== Undecaprenyl-phosphate alpha-N-acetylglucosaminyl 1-phosphate transferase (wecA) in Escherichia coli ==

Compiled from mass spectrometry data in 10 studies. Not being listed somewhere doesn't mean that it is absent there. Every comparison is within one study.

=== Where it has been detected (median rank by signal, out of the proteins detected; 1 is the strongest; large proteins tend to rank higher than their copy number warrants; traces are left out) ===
* cultured cells	rank 1100 of 2200 (7 studies, 800 to 1700)
* biofilm	rank 1500 of 2400 (1 study)

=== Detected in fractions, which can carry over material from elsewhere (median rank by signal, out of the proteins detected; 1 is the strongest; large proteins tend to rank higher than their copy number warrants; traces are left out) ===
* cultured cells, membrane vesicles, gradient fraction 4	rank 300 of 2000 (1 study)
* cultured cells, membrane vesicles, gradient fraction 3	rank 290 of 1600 (1 study)
* cultured cells, membrane vesicles, gradient fraction 2	rank 210 of 760 (1 study)
* cultured cells, membrane vesicles, gradient fraction 5	rank 340 of 2000 (1 study)
* cultured cells, membrane vesicles, gradient fraction 6	rank 400 of 2000 (1 study)
* cultured cells, membrane vesicles, gradient fraction 11	rank 460 of 1900 (1 study)
* cultured cells, membrane vesicles, gradient fraction 7	rank 480 of 2000 (1 study)
* cultured cells, membranes	rank 490 of 2000 (1 study)

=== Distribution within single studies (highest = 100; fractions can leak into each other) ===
* fractions of cultured cells: membrane vesicles, gradient fraction 4 100, membrane vesicles, gradient fraction 3 90, membrane vesicles, gradient fraction 5 80, membrane vesicles, gradient fraction 2 64, down to membrane vesicles 33

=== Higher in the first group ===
* lyophilized vs flash-frozen cell pellets before bead-beating, in cultured Escherichia coli K-12 MG1655 cells grown in LB broth: 2.5x (n=5)

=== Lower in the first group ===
* tolC ybjP double deletion vs wild type, stationary phase, in Escherichia coli BW25113 cells grown in Mueller Hinton broth, stationary phase: 2x (n=3)